== Mus musculus Sh3d21 – SH3 domain-containing protein 21 ==

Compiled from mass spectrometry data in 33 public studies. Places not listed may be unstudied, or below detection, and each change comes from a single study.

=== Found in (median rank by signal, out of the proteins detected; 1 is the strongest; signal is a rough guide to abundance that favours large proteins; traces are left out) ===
• glomeruli; rank 87 of 9700 (1 study)
• IMG microglial cells; rank 150 of 8100 (1 study)
• colonic mucus; rank 80 of 1500 (1 study)
• testis; rank 770 of 5500 (6 studies, 27 to 1000)
• round spermatids; rank 910 of 6100 (2 studies, 710 to 1100)
• lung fibroblasts; rank 1500 of 7100 (1 study)
• dorsal root ganglion macrophages; rank 890 of 1900 (1 study)
• colon; rank 2600 of 8700 (2 studies, 380 to 4900)
• colon epithelial cells; rank 2400 of 7300 (2 studies, 2100 to 2700)
• Th17 cells; rank 2400 of 6000 (1 study)
• striatum; rank 3300 of 8800 (1 study)
• blastocyst; rank 2600 of 4300 (2 studies, 2500 to 2700)
• intestinal epithelial cells; rank 3500 of 7300 (1 study)
• colon epithelium (Mus musculus with Citrobacter rodentium); rank 3400 of 6300 (1 study)

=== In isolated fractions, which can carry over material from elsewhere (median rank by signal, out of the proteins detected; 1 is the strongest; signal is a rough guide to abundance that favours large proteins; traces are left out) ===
• MH-S cells, extracellular vesicles; rank 1000 of 4300 (1 study)

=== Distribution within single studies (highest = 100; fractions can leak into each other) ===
• dorsal spinal cord 100, paw skin 90, dorsal root ganglion 8

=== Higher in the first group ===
• blastocyst vs full-grown oocyte [blastocysts from C57BL/6J female x PWK/PhJ male mice, cultured in vitro from 8-cell embryos vs full-grown oocytes of C57BL/6J female mice]: quantified only in Blastocyst (n=2)
• DSS colitis day 80 vs healthy [decellularized extracellular matrix of colon from mice]: 1.7x (n=5)
• C. rodentium-attached vs non-attached cells, wild-type infection at 6 dpi [EpCAM+ colonic epithelial cells sorted from distal colon of C57BL/6 mice]: 1.5x (n=3)
• Foxn1 overexpression vs GFP control, both in normoxia [cultured mouse keratinocytes co-cultured with dermal fibroblasts]: 1.8x
• Foxn1 overexpression vs GFP control, both in hypoxia [cultured mouse keratinocytes co-cultured with dermal fibroblasts]: 1.7x
• round spermatids vs late diplotene spermatocytes [sorted male germ cells from mouse testis]: 540x (n=3)
• zygotene vs leptotene spermatocytes [sorted male germ cells from mouse testis]: 7.8x (n=3)
• early pachytene vs zygotene spermatocytes [sorted male germ cells from mouse testis]: 1.7x (n=3)

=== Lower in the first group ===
• smooth muscle Srf knockout vs Cre-negative control [whole aorta of Srf-floxed mice treated with tamoxifen]: 2.1x (n=6)
• FOXO inhibitor vs none, both under mTOR inhibitor for 2 days [single pre-implantation mouse embryos]: 1.9x (n=5)
• FOXO inhibitor vs none, both with L-carnitine under mTOR inhibitor for 5 days [single pre-implantation mouse embryos]: 1.9x (n=5)
• CRM12 C. rodentium-attached cells (6 dpi) vs uninfected [EpCAM+ colonic epithelial cells sorted from distal colon of C57BL/6 mice]: 1.3x (n=3)
• day 3 vs day 0 of reprogramming, wild-type [mouse embryonic fibroblasts and early iPSC colonies during reprogramming with Yamanaka factors]: 4.9x (n=3)
• day 3 vs day 0 of reprogramming, CYLD-deficient [mouse embryonic fibroblasts and early iPSC colonies during reprogramming with Yamanaka factors]: 2.4x (n=3)
• wild-type Citrobacter rodentium infection vs uninfected [intestinal epithelial cells isolated from the colon of mice]: 1.4x (n=2)
• 32 °C vs 37 °C, both in 350 mOsm/l medium [quiescent primary lung fibroblasts from mice, grown to confluence in culture]: 1.3x (n=2)
• anti-IL-17RA antibody vs vehicle gel, both with imiquimod [back skin of adult mice]: 3.4x (n=6)
• Mov10l1 conditional knockout vs littermate control [testes of adult mice]: 34x (n=5)
• NHWD870 (4 mg/kg, 3 weeks) vs untreated [testis of six-week-old male C57 mice]: 1.8x (n=3)

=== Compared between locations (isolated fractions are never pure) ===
• dorsal spinal cord vs dorsal root ganglia [Mus musculus]: 13x higher (n=6)
• TIS vs parental cell lysate [Mus musculus T-cell blasts]: 2x higher (n=3)
• exosomes vs parental cell lysate [Mus musculus T-cell blasts]: 2.2x higher (n=3)